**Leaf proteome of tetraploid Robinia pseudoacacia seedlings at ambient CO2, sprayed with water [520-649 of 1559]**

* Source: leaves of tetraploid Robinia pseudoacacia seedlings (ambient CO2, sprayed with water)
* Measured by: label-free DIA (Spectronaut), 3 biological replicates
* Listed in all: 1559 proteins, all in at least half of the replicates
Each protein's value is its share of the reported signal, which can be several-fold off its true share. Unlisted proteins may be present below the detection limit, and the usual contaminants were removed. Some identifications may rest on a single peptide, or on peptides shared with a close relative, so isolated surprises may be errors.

{"Rank": 520, "Id": "I3T8Z6", "Name": "PAP_fibrillin domain-containing protein", "Matched species": "Lotus japonicus", "Share (%)": 0.02}
{"Rank": 521, "Id": "I3S696", "Name": "Large ribosomal subunit protein uL13c", "Matched species": "Lotus japonicus", "Share (%)": 0.019}
{"Rank": 522, "Id": "CHR1", "Name": "Chalcone reductase", "Matched species": "Lotus japonicus", "Share (%)": 0.019}
{"Rank": 523, "Id": "I3S428", "Name": "Ribosomal protein L5 C-terminal domain-containing protein", "Matched species": "Lotus japonicus", "Share (%)": 0.019}
{"Rank": 524, "Id": "I3S3L3", "Name": "MPN domain-containing protein", "Matched species": "Lotus japonicus", "Share (%)": 0.019}
{"Rank": 525, "Id": "I3T3T8", "Name": "Translation elongation factor P/YeiP central domain-containing protein", "Matched species": "Lotus japonicus", "Share (%)": 0.019}
{"Rank": 526, "Id": "I3SCH3", "Name": "Lactamase_B domain-containing protein", "Matched species": "Lotus japonicus", "Share (%)": 0.019}
{"Rank": 527, "Id": "I3SZR7", "Name": "Coproporphyrinogen oxidase", "Matched species": "Lotus japonicus", "Share (%)": 0.019}
{"Rank": 528, "Id": "fdh", "Name": "Formate dehydrogenase, mitochondrial", "Matched species": "Lotus japonicus", "Share (%)": 0.019}
{"Rank": 529, "Id": "I3T026", "Name": "NAD_binding_2 domain-containing protein", "Matched species": "Lotus japonicus", "Share (%)": 0.019}
{"Rank": 530, "Id": "I3SXG5", "Name": "NADH-u_ox-rdase domain-containing protein", "Matched species": "Lotus japonicus", "Share (%)": 0.019}
{"Rank": 531, "Id": "I3T050", "Name": "ADH_N domain-containing protein", "Matched species": "Lotus japonicus", "Share (%)": 0.019}
{"Rank": 532, "Id": "Q6XXZ2", "Name": "Glutamate--cysteine ligase", "Matched species": "Lotus japonicus", "Share (%)": 0.019}
{"Rank": 533, "Id": "I3SFN4", "Name": "Chorismate synthase", "Matched species": "Lotus japonicus", "Share (%)": 0.019}
{"Rank": 534, "Id": "I3T581", "Name": "Glutaredoxin domain-containing protein", "Matched species": "Lotus japonicus", "Share (%)": 0.019}
{"Rank": 535, "Id": "I3S7M8", "Name": "40S ribosomal protein S16", "Matched species": "Lotus japonicus", "Share (%)": 0.019}
{"Rank": 536, "Id": "I3T6F0", "Name": "Uncharacterized protein", "Matched species": "Lotus japonicus", "Share (%)": 0.018}
{"Rank": 537, "Id": "I3SX59", "Name": "Cupin_3 domain-containing protein", "Matched species": "Lotus japonicus", "Share (%)": 0.018}
{"Rank": 538, "Id": "I3SLM8", "Name": "Uncharacterized protein", "Matched species": "Lotus japonicus", "Share (%)": 0.018}
{"Rank": 539, "Id": "I3STF0", "Name": "Proteasome subunit beta", "Matched species": "Lotus japonicus", "Share (%)": 0.018}
{"Rank": 540, "Id": "I3SVZ0", "Name": "caffeoyl-CoA O-methyltransferase", "Matched species": "Lotus japonicus", "Share (%)": 0.018}
{"Rank": 541, "Id": "I3SZA8", "Name": "Uncharacterized protein", "Matched species": "Lotus japonicus", "Share (%)": 0.018}
{"Rank": 542, "Id": "ndhK", "Name": "NAD(P)H-quinone oxidoreductase subunit K, chloroplastic", "Matched species": "Robinia pseudoacacia", "Share (%)": 0.018}
{"Rank": 543, "Id": "I3S9B7", "Name": "Ribosomal_S10 domain-containing protein", "Matched species": "Lotus japonicus", "Share (%)": 0.018}
{"Rank": 544, "Id": "I3S6E2", "Name": "UDP-glucuronate decarboxylase", "Matched species": "Lotus japonicus", "Share (%)": 0.018}
{"Rank": 545, "Id": "I3SF90", "Name": "HTH cro/C1-type domain-containing protein", "Matched species": "Lotus japonicus", "Share (%)": 0.018}
{"Rank": 546, "Id": "I3S059", "Name": "60S ribosomal protein L18a", "Matched species": "Lotus japonicus", "Share (%)": 0.018}
{"Rank": 547, "Id": "Q9FRY6", "Name": "Uricase", "Matched species": "Lotus japonicus", "Share (%)": 0.018}
{"Rank": 548, "Id": "I3S839", "Name": "PKS_ER domain-containing protein", "Matched species": "Lotus japonicus", "Share (%)": 0.018}
{"Rank": 549, "Id": "I3S107", "Name": "ADP-ribosylation factor-like protein 8A", "Matched species": "Lotus japonicus", "Share (%)": 0.018}
{"Rank": 550, "Id": "I3T057", "Name": "PALP domain-containing protein", "Matched species": "Lotus japonicus", "Share (%)": 0.018}
{"Rank": 551, "Id": "I3SMA8", "Name": "Adenylate kinase", "Matched species": "Lotus japonicus", "Share (%)": 0.017}
{"Rank": 552, "Id": "GGH", "Name": "Geranylgeranyl reductase", "Matched species": "Lotus japonicus", "Share (%)": 0.017}
{"Rank": 553, "Id": "I3SN15", "Name": "NADH dehydrogenase [ubiquinone] iron-sulfur protein 4, mitochondrial", "Matched species": "Lotus japonicus", "Share (%)": 0.017}
{"Rank": 554, "Id": "I3SN59", "Name": "AAA+ ATPase domain-containing protein", "Matched species": "Lotus japonicus", "Share (%)": 0.017}
{"Rank": 555, "Id": "Q9FNV7", "Name": "Auxin-repressed protein", "Matched species": "Robinia pseudoacacia", "Share (%)": 0.017}
{"Rank": 556, "Id": "rps3", "Name": "30S ribosomal protein S3, chloroplastic", "Matched species": "Robinia pseudoacacia", "Share (%)": 0.017}
{"Rank": 557, "Id": "I3SB42", "Name": "RRM domain-containing protein", "Matched species": "Lotus japonicus", "Share (%)": 0.017}
{"Rank": 558, "Id": "I3SAW5", "Name": "MFS domain-containing protein", "Matched species": "Lotus japonicus", "Share (%)": 0.017}
{"Rank": 559, "Id": "I3SRQ3", "Name": "Acetylornithine transaminase", "Matched species": "Lotus japonicus", "Share (%)": 0.017}
{"Rank": 560, "Id": "I3SJL2", "Name": "Secretory carrier-associated membrane protein", "Matched species": "Lotus japonicus", "Share (%)": 0.017}
{"Rank": 561, "Id": "I3SD98", "Name": "Uncharacterized protein", "Matched species": "Lotus japonicus", "Share (%)": 0.017}
{"Rank": 562, "Id": "I3S1B8", "Name": "4-diphosphocytidyl-2C-methyl-D-erythritol synthase", "Matched species": "Lotus japonicus", "Share (%)": 0.017}
{"Rank": 563, "Id": "A2TEY2", "Name": "Anthocyanidin reductase ANR1-1", "Matched species": "Lotus uliginosus", "Share (%)": 0.017}
{"Rank": 564, "Id": "I3SL62", "Name": "Dihydroxy-acid/6-phosphogluconate dehydratase C-terminal domain-containing protein", "Matched species": "Lotus japonicus", "Share (%)": 0.017}
{"Rank": 565, "Id": "I3SAQ6", "Name": "Sec23/Sec24 trunk domain-containing protein", "Matched species": "Lotus japonicus", "Share (%)": 0.017}
{"Rank": 566, "Id": "rps7-A", "Name": "Small ribosomal subunit protein uS7cz/uS7cy", "Matched species": "Lotus japonicus", "Share (%)": 0.017}
{"Rank": 567, "Id": "A2VC28", "Name": "Spermidine synthase", "Matched species": "Lotus japonicus", "Share (%)": 0.017}
{"Rank": 568, "Id": "G9JLR9", "Name": "Cytochrome c oxidase subunit 1", "Matched species": "Lotus japonicus", "Share (%)": 0.017}
{"Rank": 569, "Id": "I3STG5", "Name": "Low-density receptor-like protein", "Matched species": "Lotus japonicus", "Share (%)": 0.017}
{"Rank": 570, "Id": "I3T397", "Name": "RNA helicase", "Matched species": "Lotus japonicus", "Share (%)": 0.017}
{"Rank": 571, "Id": "I3SWG0", "Name": "Biotin carboxyl carrier protein of acetyl-CoA carboxylase", "Matched species": "Lotus japonicus", "Share (%)": 0.017}
{"Rank": 572, "Id": "ndhJ", "Name": "NAD(P)H-quinone oxidoreductase subunit J, chloroplastic", "Matched species": "Lotus japonicus", "Share (%)": 0.017}
{"Rank": 573, "Id": "I3SSA5", "Name": "Uncharacterized protein", "Matched species": "Lotus japonicus", "Share (%)": 0.017}
{"Rank": 574, "Id": "I3SD84", "Name": "SRA1/Sec31 domain-containing protein", "Matched species": "Lotus japonicus", "Share (%)": 0.017}
{"Rank": 575, "Id": "I3SNP0", "Name": "Acyl carrier protein", "Matched species": "Lotus japonicus", "Share (%)": 0.017}
{"Rank": 576, "Id": "I3S6Q9", "Name": "Pentose-5-phosphate 3-epimerase", "Matched species": "Lotus japonicus", "Share (%)": 0.016}
{"Rank": 577, "Id": "I3SD49", "Name": "Calnexin homolog", "Matched species": "Lotus japonicus", "Share (%)": 0.016}
{"Rank": 578, "Id": "I3SAM5", "Name": "Aldo_ket_red domain-containing protein", "Matched species": "Lotus japonicus", "Share (%)": 0.016}
{"Rank": 579, "Id": "nad7", "Name": "NADH dehydrogenase subunit 7", "Matched species": "Lotus japonicus", "Share (%)": 0.016}
{"Rank": 580, "Id": "SrCS", "Name": "Citrate synthase", "Matched species": "Sesbania rostrata", "Share (%)": 0.016}
{"Rank": 581, "Id": "I3SJJ9", "Name": "Thylakoid lumenal 17.4 kDa protein, chloroplastic", "Matched species": "Lotus japonicus", "Share (%)": 0.016}
{"Rank": 582, "Id": "LjMPT", "Name": "Mitochondrial phosphate transporter", "Matched species": "Lotus japonicus", "Share (%)": 0.016}
{"Rank": 583, "Id": "I3T372", "Name": "ANK_REP_REGION domain-containing protein", "Matched species": "Lotus japonicus", "Share (%)": 0.016}
{"Rank": 584, "Id": "I3T3D7", "Name": "Epimerase domain-containing protein", "Matched species": "Lotus japonicus", "Share (%)": 0.016}
{"Rank": 585, "Id": "I3SK84", "Name": "NAD(P)-bd_dom domain-containing protein", "Matched species": "Lotus japonicus", "Share (%)": 0.016}
{"Rank": 586, "Id": "I3S389", "Name": "PKS_ER domain-containing protein", "Matched species": "Lotus japonicus", "Share (%)": 0.016}
{"Rank": 587, "Id": "I3T939", "Name": "NAD_binding_1 domain-containing protein", "Matched species": "Lotus japonicus", "Share (%)": 0.016}
{"Rank": 588, "Id": "I3SZ12", "Name": "Uncharacterized protein", "Matched species": "Lotus japonicus", "Share (%)": 0.016}
{"Rank": 589, "Id": "I3S6U9", "Name": "Sec-independent protein translocase protein TATB, chloroplastic", "Matched species": "Lotus japonicus", "Share (%)": 0.016}
{"Rank": 590, "Id": "I3T4J4", "Name": "NmrA domain-containing protein", "Matched species": "Lotus japonicus", "Share (%)": 0.016}
{"Rank": 591, "Id": "I3SWX0", "Name": "SKP1-like protein", "Matched species": "Lotus japonicus", "Share (%)": 0.016}
{"Rank": 592, "Id": "rab7A", "Name": "Ras-related protein Rab7", "Matched species": "Lotus japonicus", "Share (%)": 0.016}
{"Rank": 593, "Id": "I3S0I0", "Name": "EFG_C domain-containing protein", "Matched species": "Lotus japonicus", "Share (%)": 0.016}
{"Rank": 594, "Id": "I3T5X2", "Name": "Uncharacterized protein", "Matched species": "Lotus japonicus", "Share (%)": 0.016}
{"Rank": 595, "Id": "I3T359", "Name": "Cytochrome c domain-containing protein", "Matched species": "Lotus japonicus", "Share (%)": 0.016}
{"Rank": 596, "Id": "I3S5V4", "Name": "Alba domain-containing protein", "Matched species": "Lotus japonicus", "Share (%)": 0.016}
{"Rank": 597, "Id": "I3S1N2", "Name": "t-SNARE coiled-coil homology domain-containing protein", "Matched species": "Lotus japonicus", "Share (%)": 0.016}
{"Rank": 598, "Id": "I3S759", "Name": "Uncharacterized protein", "Matched species": "Lotus japonicus", "Share (%)": 0.016}
{"Rank": 599, "Id": "I3SDH0", "Name": "Uncharacterized protein", "Matched species": "Lotus japonicus", "Share (%)": 0.016}
{"Rank": 600, "Id": "pepc", "Name": "Phosphoenolpyruvate carboxylase", "Matched species": "Sesbania rostrata", "Share (%)": 0.016}
{"Rank": 601, "Id": "rps4", "Name": "30S ribosomal protein S4, chloroplastic", "Matched species": "Robinia pseudoacacia", "Share (%)": 0.016}
{"Rank": 602, "Id": "SrGLU6", "Name": "(1->3)-beta-glucan endohydrolase", "Matched species": "Sesbania rostrata", "Share (%)": 0.016}
{"Rank": 603, "Id": "I3SRU7", "Name": "Small nuclear ribonucleoprotein Sm D1", "Matched species": "Lotus japonicus", "Share (%)": 0.016}
{"Rank": 604, "Id": "I3T8J2", "Name": "CS domain-containing protein", "Matched species": "Lotus japonicus", "Share (%)": 0.015}
{"Rank": 605, "Id": "I3SV20", "Name": "CSN8_PSD8_EIF3K domain-containing protein", "Matched species": "Lotus japonicus", "Share (%)": 0.015}
{"Rank": 606, "Id": "I3S9H6", "Name": "Branched-chain-amino-acid aminotransferase", "Matched species": "Lotus japonicus", "Share (%)": 0.015}
{"Rank": 607, "Id": "I3SHC8", "Name": "60S ribosomal protein L7a", "Matched species": "Lotus japonicus", "Share (%)": 0.015}
{"Rank": 608, "Id": "I3SQ25", "Name": "Clathrin light chain", "Matched species": "Lotus japonicus", "Share (%)": 0.015}
{"Rank": 609, "Id": "Lj13HPL", "Name": "13-hydroperoxide lyase", "Matched species": "Lotus japonicus", "Share (%)": 0.015}
{"Rank": 610, "Id": "I3T407", "Name": "NAD(P)-binding domain-containing protein", "Matched species": "Lotus japonicus", "Share (%)": 0.015}
{"Rank": 611, "Id": "I3T4E6", "Name": "Ubiquitin thioesterase OTU1", "Matched species": "Lotus japonicus", "Share (%)": 0.015}
{"Rank": 612, "Id": "I3S6E9", "Name": "Clathrin light chain", "Matched species": "Lotus japonicus", "Share (%)": 0.015}
{"Rank": 613, "Id": "I3TA48", "Name": "Transaldolase", "Matched species": "Lotus japonicus", "Share (%)": 0.015}
{"Rank": 614, "Id": "I3SDW2", "Name": "60S ribosomal protein L36", "Matched species": "Lotus japonicus", "Share (%)": 0.015}
{"Rank": 615, "Id": "I3SUJ1", "Name": "U2A'/phosphoprotein 32 family A C-terminal domain-containing protein", "Matched species": "Lotus japonicus", "Share (%)": 0.015}
{"Rank": 616, "Id": "PP2C2", "Name": "Protein phosphatase type 2C", "Matched species": "Lotus japonicus", "Share (%)": 0.015}
{"Rank": 617, "Id": "I3SE57", "Name": "Dehydroascorbate reductase", "Matched species": "Lotus japonicus", "Share (%)": 0.015}
{"Rank": 618, "Id": "I3S194", "Name": "40S ribosomal protein S24", "Matched species": "Lotus japonicus", "Share (%)": 0.015}
{"Rank": 619, "Id": "I3SGN2", "Name": "Small nuclear ribonucleoprotein Sm D3", "Matched species": "Lotus japonicus", "Share (%)": 0.015}
{"Rank": 620, "Id": "I3SU82", "Name": "PCI domain-containing protein", "Matched species": "Lotus japonicus", "Share (%)": 0.015}
{"Rank": 621, "Id": "I3S9R4", "Name": "GOLD domain-containing protein", "Matched species": "Lotus japonicus", "Share (%)": 0.015}
{"Rank": 622, "Id": "I3SUY0", "Name": "Uncharacterized protein", "Matched species": "Lotus japonicus", "Share (%)": 0.015}
{"Rank": 623, "Id": "srha5", "Name": "Plasma membrane ATPase", "Matched species": "Sesbania rostrata", "Share (%)": 0.015}
{"Rank": 624, "Id": "AS1", "Name": "Asparagine synthetase [glutamine-hydrolyzing] 1", "Matched species": "Lotus japonicus", "Share (%)": 0.015}
{"Rank": 625, "Id": "I3SDM8", "Name": "Nucleoid-associated protein YbaB/EbfC family", "Matched species": "Lotus japonicus", "Share (%)": 0.015}
{"Rank": 626, "Id": "I3SQW0", "Name": "WHY domain class transcription factor", "Matched species": "Lotus japonicus", "Share (%)": 0.015}
{"Rank": 627, "Id": "I3SJQ1", "Name": "14_3_3 domain-containing protein", "Matched species": "Lotus japonicus", "Share (%)": 0.015}
{"Rank": 628, "Id": "I3SHI0", "Name": "Uncharacterized protein", "Matched species": "Lotus japonicus", "Share (%)": 0.015}
{"Rank": 629, "Id": "I3SXS5", "Name": "Ras-related protein RABH1b", "Matched species": "Lotus japonicus", "Share (%)": 0.015}
{"Rank": 630, "Id": "I3SZQ0", "Name": "Glutaredoxin-dependent peroxiredoxin", "Matched species": "Lotus japonicus", "Share (%)": 0.015}
{"Rank": 631, "Id": "I3SW77", "Name": "CBBY-like protein", "Matched species": "Lotus japonicus", "Share (%)": 0.015}
{"Rank": 632, "Id": "I3T078", "Name": "Glutathione-disulfide reductase", "Matched species": "Lotus japonicus", "Share (%)": 0.015}
{"Rank": 633, "Id": "rab1B", "Name": "RAB1B", "Matched species": "Lotus japonicus", "Share (%)": 0.015}
{"Rank": 634, "Id": "I3SZS2", "Name": "Annexin", "Matched species": "Lotus japonicus", "Share (%)": 0.015}
{"Rank": 635, "Id": "I3T033", "Name": "Phosphogluconate dehydrogenase (NADP(+)-dependent, decarboxylating)", "Matched species": "Lotus japonicus", "Share (%)": 0.015}
{"Rank": 636, "Id": "I3T1J7", "Name": "Eukaryotic translation initiation factor 5A", "Matched species": "Lotus japonicus", "Share (%)": 0.015}
{"Rank": 637, "Id": "I3S9Q1", "Name": "Ribosomal_L7Ae domain-containing protein", "Matched species": "Lotus japonicus", "Share (%)": 0.014}
{"Rank": 638, "Id": "I3T349", "Name": "Uncharacterized protein", "Matched species": "Lotus japonicus", "Share (%)": 0.014}
{"Rank": 639, "Id": "nad4", "Name": "NADH-ubiquinone oxidoreductase chain 4", "Matched species": "Lotus japonicus", "Share (%)": 0.014}
{"Rank": 640, "Id": "I3T5E6", "Name": "Peptidyl-prolyl cis-trans isomerase", "Matched species": "Lotus japonicus", "Share (%)": 0.014}
{"Rank": 641, "Id": "I3SZJ3", "Name": "AMP-binding enzyme C-terminal domain-containing protein", "Matched species": "Lotus japonicus", "Share (%)": 0.014}
{"Rank": 642, "Id": "I3S7H8", "Name": "UBC core domain-containing protein", "Matched species": "Lotus japonicus", "Share (%)": 0.014}
{"Rank": 643, "Id": "I3S6L4", "Name": "Ribosomal_L6e_N domain-containing protein", "Matched species": "Lotus japonicus", "Share (%)": 0.014}
{"Rank": 644, "Id": "I3SDC1", "Name": "Heat shock protein 70kD", "Matched species": "Lotus japonicus", "Share (%)": 0.014}
{"Rank": 645, "Id": "I3SQW6", "Name": "1-deoxy-D-xylulose-5-phosphate reductoisomerase", "Matched species": "Lotus japonicus", "Share (%)": 0.014}
{"Rank": 646, "Id": "I3T820", "Name": "Germin-like protein", "Matched species": "Lotus japonicus", "Share (%)": 0.014}
{"Rank": 647, "Id": "GalLDH", "Name": "Mitochondrial L-galactono-1,4-lactone dehydrogenase", "Matched species": "Lotus japonicus", "Share (%)": 0.014}
{"Rank": 648, "Id": "I3SFF9", "Name": "Uncharacterized protein", "Matched species": "Lotus japonicus", "Share (%)": 0.014}
{"Rank": 649, "Id": "I3ST39", "Name": "Ferritin", "Matched species": "Lotus japonicus", "Share (%)": 0.014}